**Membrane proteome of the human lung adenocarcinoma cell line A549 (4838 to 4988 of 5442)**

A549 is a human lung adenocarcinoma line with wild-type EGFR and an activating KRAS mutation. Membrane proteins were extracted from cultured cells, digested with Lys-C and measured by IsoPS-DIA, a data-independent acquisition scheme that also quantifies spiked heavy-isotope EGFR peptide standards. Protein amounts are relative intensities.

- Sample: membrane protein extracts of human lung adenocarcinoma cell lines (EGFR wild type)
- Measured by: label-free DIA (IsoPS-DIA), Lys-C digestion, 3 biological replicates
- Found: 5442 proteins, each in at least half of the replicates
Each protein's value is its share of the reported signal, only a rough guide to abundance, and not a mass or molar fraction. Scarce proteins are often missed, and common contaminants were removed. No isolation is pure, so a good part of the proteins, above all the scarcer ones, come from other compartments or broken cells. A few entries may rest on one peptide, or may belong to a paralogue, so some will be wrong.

- TMC5 – Transmembrane channel-like protein 5 [Q6UXY8]: 3.6 ppm, annotated in: membrane
- SNX11 – Sorting nexin-11 [Q9Y5W9]: 3.6 ppm, annotated in: cell membrane and endosome
- GPC4 – Glypican-4 [O75487]: 3.6 ppm, annotated in: cell membrane and secreted
- FANCD2 – Fanconi anemia group D2 protein [Q9BXW9]: 3.6 ppm, annotated in: nucleus
- PTPN12 – Tyrosine-protein phosphatase non-receptor type 12 [Q05209]: 3.6 ppm, annotated in: cytoplasm and cell junction
- BRD4 – Bromodomain-containing protein 4 [O60885]: 3.5 ppm, annotated in: nucleus and chromosome
- PLSCR3 – Phospholipid scramblase 3 [Q9NRY6]: 3.5 ppm, annotated in: mitochondrion and nucleus
- USP20 – Ubiquitin carboxyl-terminal hydrolase 20 [Q9Y2K6]: 3.5 ppm, annotated in: cytoplasm and endoplasmic reticulum
- MB21D2 – Nucleotidyltransferase MB21D2 [Q8IYB1]: 3.5 ppm
- KCNAB2 – Voltage-gated potassium channel subunit beta-2 [Q13303]: 3.5 ppm, annotated in: cytoplasm and membrane
- SH3GL1/SH3GL2 – Endophilin-A2 [Q99961]: 3.5 ppm, annotated in: cytoplasm and early endosome membrane
- PAXIP1 – PAX-interacting protein 1 [Q6ZW49]: 3.5 ppm, annotated in: nucleus and chromosome
- UBE3B – Ubiquitin-protein ligase E3B [Q7Z3V4]: 3.5 ppm, annotated in: postsynaptic density
- QSER1 – Glutamine and serine-rich protein 1 [Q2KHR3]: 3.5 ppm, annotated in: chromosome
- MPHOSPH10 – U3 small nucleolar ribonucleoprotein protein MPP10 [O00566]: 3.5 ppm, annotated in: nucleus and nucleolus
- CHD1 – Chromodomain-helicase-DNA-binding protein 1 [O14646]: 3.5 ppm, annotated in: nucleus and cytoplasm
- AURKB – Aurora kinase B [Q96GD4]: 3.5 ppm, annotated in: nucleus and chromosome
- UBLCP1 – Ubiquitin-like domain-containing CTD phosphatase 1 [Q8WVY7]: 3.5 ppm, annotated in: nucleus
- SDK1 – Protein sidekick-1 [Q7Z5N4]: 3.5 ppm, annotated in: cell membrane and synapse
- COMMD2 – COMM domain-containing protein 2 [Q86X83]: 3.5 ppm, annotated in: cytoplasm
- AASDHPPT – L-aminoadipate-semialdehyde dehydrogenase-phosphopantetheinyl transferase [Q9NRN7]: 3.5 ppm, annotated in: cytoplasm and cytosol
- CACNA2D2 – Voltage-dependent calcium channel subunit alpha-2/delta-2 [Q9NY47]: 3.5 ppm, annotated in: membrane
- AP1S3 – AP-1 complex subunit sigma-3 [Q96PC3]: 3.4 ppm, annotated in: Golgi and cytoplasmic vesicle membrane
- GGCT – Gamma-glutamylcyclotransferase [O75223]: 3.4 ppm
- INTS15 – Integrator complex subunit 15 [Q96N11]: 3.4 ppm, annotated in: nucleus and chromosome
- ACAP2 – Arf-GAP with coiled-coil, ANK repeat and PH domain-containing protein 2 [Q15057]: 3.4 ppm, annotated in: cell membrane and endosome membrane
- AVEN – Cell death regulator Aven [Q9NQS1]: 3.4 ppm, seen in 2 of 3, annotated in: endomembrane system
- SLC8A1 – Sodium/calcium exchanger 1 [P32418]: 3.4 ppm, annotated in: cell membrane
- ARMC9 – LisH domain-containing protein ARMC9 [Q7Z3E5]: 3.4 ppm, annotated in: cytoplasm and cytoskeleton
- UNG – Uracil-DNA glycosylase [P13051]: 3.4 ppm, annotated in: mitochondrion and nucleus
- CEP55 – Centrosomal protein of 55 kDa [Q53EZ4]: 3.4 ppm, annotated in: cytoplasm and cytoskeleton
- SAFB – Scaffold attachment factor B1 [Q15424]: 3.3 ppm, annotated in: nucleus
- PATJ – InaD-like protein [Q8NI35]: 3.3 ppm, annotated in: cell junction and tight junction
- STAT2 – Signal transducer and activator of transcription 2 [P52630]: 3.3 ppm, annotated in: cytoplasm and nucleus
- TATDN1 – Deoxyribonuclease TATDN1 [Q6P1N9]: 3.3 ppm, annotated in: nucleus
- LSM6 – U6 snRNA-associated Sm-like protein LSm6 [P62312]: 3.3 ppm, annotated in: cytoplasm and nucleus
- RAE1 – mRNA export factor RAE1 [P78406]: 3.3 ppm, annotated in: cytoplasm and nucleus
- TAF6L – TAF6-like RNA polymerase II p300/CBP-associated factor-associated factor 65 kDa subunit 6L [Q9Y6J9]: 3.3 ppm, annotated in: nucleus
- TC2N – Tandem C2 domains nuclear protein [Q8N9U0]: 3.3 ppm, annotated in: nucleus
- PHACTR4 – Phosphatase and actin regulator 4 [Q8IZ21]: 3.3 ppm, annotated in: cytoplasm and cell projection
- NGEF – Ephexin-1 [Q8N5V2]: 3.3 ppm, annotated in: cytoplasm and membrane
- SMIM19 – Small integral membrane protein 19 [Q96E16]: 3.3 ppm, annotated in: membrane
- ORAI2 – Protein orai-2 [Q96SN7]: 3.3 ppm, annotated in: cell membrane
- KNOP1 – Lysine-rich nucleolar protein 1 [Q1ED39]: 3.3 ppm, annotated in: nucleus and nucleolus
- RPS19BP1 – Active regulator of SIRT1 [Q86WX3]: 3.3 ppm, annotated in: nucleus and nucleolus
- DHRS13 – Dehydrogenase/reductase SDR family member 13 [Q6UX07]: 3.3 ppm, annotated in: secreted
- TOM1 – Target of Myb1 membrane trafficking protein [O60784]: 3.3 ppm, seen in 2 of 3, annotated in: cytoplasm and endosome membrane
- CEBPB – CCAAT/enhancer-binding protein beta [P17676]: 3.3 ppm, annotated in: nucleus and cytoplasm
- MAOB – Amine oxidase [flavin-containing] B [P27338]: 3.3 ppm, annotated in: mitochondrion
- RNF167 – E3 ubiquitin-protein ligase RNF167 [Q9H6Y7]: 3.3 ppm, annotated in: lysosome and endosome membrane
- MAPKAP1 – Target of rapamycin complex 2 subunit MAPKAP1 [Q9BPZ7]: 3.3 ppm, annotated in: cell membrane and endoplasmic reticulum
- CGAS – Cyclic GMP-AMP synthase [Q8N884]: 3.3 ppm, annotated in: nucleus and chromosome
- YTHDF2 – YTH domain-containing family protein 2 [Q9Y5A9]: 3.3 ppm, annotated in: cytoplasm and cytosol
- FUT11 – GDP-fucose protein O-fucosyltransferase 4 [Q495W5]: 3.3 ppm, annotated in: endoplasmic reticulum
- PDK1 – [Pyruvate dehydrogenase (acetyl-transferring)] kinase isozyme 1, mitochondrial [Q15118]: 3.3 ppm, seen in 2 of 3, annotated in: mitochondrion
- NCAM1 – Neural cell adhesion molecule 1 [P13591]: 3.3 ppm, seen in 2 of 3, annotated in: cell membrane and secreted
- PABPN1 – Polyadenylate-binding protein 2 [Q86U42]: 3.3 ppm, annotated in: nucleus and cytoplasm
- PLCH1 – 1-phosphatidylinositol 4,5-bisphosphate phosphodiesterase eta-1 [Q4KWH8]: 3.3 ppm, annotated in: cytoplasm and membrane
- TSNAX – Translin-associated protein X [Q99598]: 3.2 ppm, annotated in: cytoplasm and perinuclear region
- MAN2B2 – Epididymis-specific alpha-mannosidase [Q9Y2E5]: 3.2 ppm, annotated in: secreted
- AKAP8 – A-kinase anchor protein 8 [O43823]: 3.2 ppm, annotated in: nucleus and nucleolus
- MROH1 – Maestro heat-like repeat-containing protein family member 1 [Q8NDA8]: 3.2 ppm, annotated in: lysosome
- NRDE2 – Nuclear exosome regulator NRDE2 [Q9H7Z3]: 3.2 ppm, seen in 2 of 3, annotated in: nucleus and nucleolus
- AGA – N(4)-(beta-N-acetylglucosaminyl)-L-asparaginase [P20933]: 3.2 ppm, annotated in: lysosome
- SLX9 – Ribosome biogenesis protein SLX9 homolog [Q9NSI2]: 3.2 ppm, seen in 2 of 3, annotated in: nucleus and nucleolus
- S1PR3 – Sphingosine 1-phosphate receptor 3 [Q99500]: 3.2 ppm, annotated in: cell membrane
- NRBP1 – Nuclear receptor-binding protein [Q9UHY1]: 3.2 ppm, annotated in: cytoplasm and cell cortex
- PTPRE – Receptor-type tyrosine-protein phosphatase epsilon [P23469]: 3.2 ppm, annotated in: cell membrane and cytoplasm
- PPM1B – Protein phosphatase 1B [O75688]: 3.2 ppm, annotated in: cytoplasm and cytosol
- PROSER2 – Proline and serine-rich protein 2 [Q86WR7]: 3.2 ppm, seen in 2 of 3
- FAM234B – Protein FAM234B [A2RU67]: 3.2 ppm, annotated in: membrane and Golgi
- UBE2Q1/UBE2Q2 – Ubiquitin-conjugating enzyme E2 Q1 [Q7Z7E8]: 3.2 ppm, annotated in: nucleus and cell projection
- DCK – Deoxycytidine kinase [P27707]: 3.2 ppm, annotated in: nucleus
- FHIP1B – FHF complex subunit HOOK-interacting protein 1B [Q8N612]: 3.2 ppm
- DHX36 – ATP-dependent DNA/RNA helicase DHX36 [Q9H2U1]: 3.2 ppm, annotated in: nucleus and cytoplasm
- DCTN5 – Dynactin subunit 5 [Q9BTE1]: 3.2 ppm, annotated in: cytoplasm and cytoskeleton
- CLMP – CXADR-like membrane protein [Q9H6B4]: 3.2 ppm, annotated in: cell junction and tight junction
- TK1 – Thymidine kinase, cytosolic [P04183]: 3.2 ppm, annotated in: cytoplasm
- DCLK1 – Serine/threonine-protein kinase DCLK1 [O15075]: 3.2 ppm
- PPWD1 – Peptidylprolyl isomerase domain and WD repeat-containing protein 1 [Q96BP3]: 3.1 ppm, annotated in: nucleus
- MYLK – Myosin light chain kinase, smooth muscle [Q15746]: 3.1 ppm, annotated in: cytoplasm and cell projection
- PREP – Prolyl endopeptidase [P48147]: 3.1 ppm, annotated in: cytoplasm
- AKR7A2 – Aflatoxin B1 aldehyde reductase member 2 [O43488]: 3.1 ppm, annotated in: mitochondrion and Golgi
- PLEKHG1 – Pleckstrin homology domain-containing family G member 1 [Q9ULL1]: 3.1 ppm
- SUSD1 – Sushi domain-containing protein 1 [Q6UWL2]: 3.1 ppm, annotated in: membrane
- SMG6 – Telomerase-binding protein EST1A [Q86US8]: 3.1 ppm, annotated in: nucleus and nucleolus
- LANCL2 – LanC-like protein 2 [Q9NS86]: 3.1 ppm, annotated in: nucleus and cytoplasm
- TP53BP1 – TP53-binding protein 1 [Q12888]: 3.1 ppm, annotated in: nucleus and chromosome
- PDZD11 – PDZ domain-containing protein 11 [Q5EBL8]: 3.1 ppm, annotated in: secreted and cytoplasm
- MARS2 – Methionine--tRNA ligase, mitochondrial [Q96GW9]: 3.1 ppm, annotated in: mitochondrion
- PARP9 – Protein mono-ADP-ribosyltransferase PARP9 [Q8IXQ6]: 3.1 ppm, annotated in: cytoplasm and cytosol
- DNAAF5 – Dynein axonemal assembly factor 5 [Q86Y56]: 3.1 ppm, annotated in: cytoplasm and dynein axonemal particle
- AVL9 – Late secretory pathway protein AVL9 homolog [Q8NBF6]: 3.1 ppm, annotated in: recycling endosome and membrane
- NACA2 – Nascent polypeptide-associated complex subunit alpha-2 [Q9H009]: 3.1 ppm, annotated in: cytoplasm and nucleus
- ARHGEF16 – Rho guanine nucleotide exchange factor 16 [Q5VV41]: 3.1 ppm, seen in 2 of 3, annotated in: cytoplasm
- NGDN – Neuroguidin [Q8NEJ9]: 3.1 ppm, annotated in: nucleus and nucleolus
- FAF1 – FAS-associated factor 1 [Q9UNN5]: 3.1 ppm, annotated in: nucleus
- PPIP5K2 – Inositol hexakisphosphate and diphosphoinositol-pentakisphosphate kinase 2 [O43314]: 3.1 ppm, annotated in: cytoplasm and cytosol
- ITGB8 – Integrin beta-8 [P26012]: 3.1 ppm, annotated in: cell membrane
- IK – Protein Red [Q13123]: 3 ppm, annotated in: nucleus and nucleoplasm
- ABCA8 – ABC-type organic anion transporter ABCA8 [O94911]: 3 ppm, annotated in: cell membrane and basolateral cell membrane
- AGR3 – Anterior gradient protein 3 [Q8TD06]: 3 ppm, annotated in: endoplasmic reticulum
- OAF – Out at first protein homolog [Q86UD1]: 3 ppm
- NIPBL – Nipped-B-like protein [Q6KC79]: 3 ppm, annotated in: nucleus and chromosome
- ACE2 – Angiotensin-converting enzyme 2 [Q9BYF1]: 3 ppm, annotated in: secreted and cell membrane
- SELENON – Selenoprotein N [Q9NZV5]: 3 ppm, annotated in: endoplasmic reticulum
- SCN1B – Sodium channel regulatory subunit beta-1 [Q07699]: 3 ppm, annotated in: cell membrane and perikaryon
- PDPK1 – 3-phosphoinositide-dependent protein kinase 1 [O15530]: 3 ppm, annotated in: cytoplasm and nucleus
- SEC16A – Protein transport protein Sec16A [O15027]: 3 ppm, annotated in: endoplasmic reticulum and Golgi
- SPAG4 – Sperm-associated antigen 4 protein [Q9NPE6]: 3 ppm, seen in 2 of 3, annotated in: membrane and cytoplasm
- SLFN11 – Schlafen family member 11 [Q7Z7L1]: 3 ppm, annotated in: nucleus and chromosome
- LZTS2 – Leucine zipper putative tumor suppressor 2 [Q9BRK4]: 3 ppm, annotated in: cytoplasm and cytoskeleton
- LY75 – Lymphocyte antigen 75 [O60449]: 3 ppm, seen in 2 of 3, annotated in: membrane
- RAB36 – Ras-related protein Rab-36 [O95755]: 3 ppm, annotated in: Golgi
- CIP2A – Protein CIP2A [Q8TCG1]: 3 ppm, annotated in: cytoplasm and chromosome
- TRAPPC9 – Trafficking protein particle complex subunit 9 [Q96Q05]: 3 ppm, annotated in: Golgi and endoplasmic reticulum
- TMEM231 – Transmembrane protein 231 [Q9H6L2]: 3 ppm, annotated in: cell projection and cilium membrane
- COG3 – Conserved oligomeric Golgi complex subunit 3 [Q96JB2]: 3 ppm, annotated in: Golgi
- SMURF1 – E3 ubiquitin-protein ligase SMURF1 [Q9HCE7]: 3 ppm, annotated in: cytoplasm and cell membrane
- MED27 – Mediator of RNA polymerase II transcription subunit 27 [Q6P2C8]: 3 ppm, seen in 2 of 3, annotated in: nucleus
- SLC43A2 – Large neutral amino acids transporter small subunit 4 [Q8N370]: 2.9 ppm, annotated in: cell membrane and basolateral cell membrane
- GALNT18 – Polypeptide N-acetylgalactosaminyltransferase 18 [Q6P9A2]: 2.9 ppm, annotated in: Golgi
- ZC3H4 – Zinc finger CCCH domain-containing protein 4 [Q9UPT8]: 2.9 ppm, annotated in: chromosome
- COL6A1 – Collagen alpha-1(VI) chain [P12109]: 2.9 ppm, annotated in: secreted and extracellular space
- RHBDF2 – Inactive rhomboid protein 2 [Q6PJF5]: 2.9 ppm, annotated in: endoplasmic reticulum and cell membrane
- SLC66A2 – Solute carrier family 66 member 2 [Q8N2U9]: 2.9 ppm, annotated in: membrane
- RBM19 – Probable RNA-binding protein 19 [Q9Y4C8]: 2.9 ppm, annotated in: nucleus and nucleolus
- COASY – Bifunctional coenzyme A synthase [Q13057]: 2.9 ppm, annotated in: cytoplasm and mitochondrion
- PTBP3 – Polypyrimidine tract-binding protein 3 [O95758]: 2.9 ppm
- TMEM127 – Transmembrane protein 127 [O75204]: 2.9 ppm, annotated in: cell membrane and cytoplasm
- SMURF2 – E3 ubiquitin-protein ligase SMURF2 [Q9HAU4]: 2.9 ppm, annotated in: nucleus and cytoplasm
- ARMC2 – Armadillo repeat-containing protein 2 [Q8NEN0]: 2.9 ppm
- TEAD1/TEAD4/TEAD2/… – Transcriptional enhancer factor TEF-1 [P28347]: 2.9 ppm, annotated in: nucleus
- ARHGAP18 – Rho GTPase-activating protein 18 [Q8N392]: 2.9 ppm, annotated in: cytoplasm
- PCNT – Pericentrin [O95613]: 2.9 ppm, annotated in: cytoplasm and cytoskeleton
- PLEKHO2 – Pleckstrin homology domain-containing family O member 2 [Q8TD55]: 2.9 ppm
- AP4M1 – AP-4 complex subunit mu-1 [O00189]: 2.9 ppm, annotated in: Golgi and early endosome
- VAV2 – Guanine nucleotide exchange factor VAV2 [P52735]: 2.9 ppm
- CORO2A – Coronin-2A [Q92828]: 2.9 ppm
- RPS29 – Small ribosomal subunit protein uS14 [P62273]: 2.9 ppm, annotated in: cytoplasm and cytosol
- ZYX – Zyxin [Q15942]: 2.9 ppm, annotated in: cytoplasm and cytoskeleton
- RTF1 – RNA polymerase-associated protein RTF1 homolog [Q92541]: 2.9 ppm, annotated in: nucleus and nucleoplasm
- DVL3 – Segment polarity protein dishevelled homolog DVL-3 [Q92997]: 2.9 ppm, annotated in: cytoplasm
- NBN – Nibrin [O60934]: 2.9 ppm, annotated in: nucleus and chromosome
- NOLC1 – Nucleolar and coiled-body phosphoprotein 1 [Q14978]: 2.9 ppm, annotated in: nucleus and nucleolus
- RB1 – Retinoblastoma-associated protein [P06400]: 2.9 ppm, annotated in: nucleus and cytoplasm
- STAT5B – Signal transducer and activator of transcription 5B [P51692]: 2.9 ppm, annotated in: cytoplasm and nucleus
- THYN1 – Thymocyte nuclear protein 1 [Q9P016]: 2.8 ppm, annotated in: nucleus
- ARFGAP3 – ADP-ribosylation factor GTPase-activating protein 3 [Q9NP61]: 2.8 ppm, annotated in: cytoplasm and Golgi
- BAG6 – Large proline-rich protein BAG6 [P46379]: 2.8 ppm, annotated in: cytoplasm and cytosol
- DGAT1 – Diacylglycerol O-acyltransferase 1 [O75907]: 2.8 ppm, annotated in: endoplasmic reticulum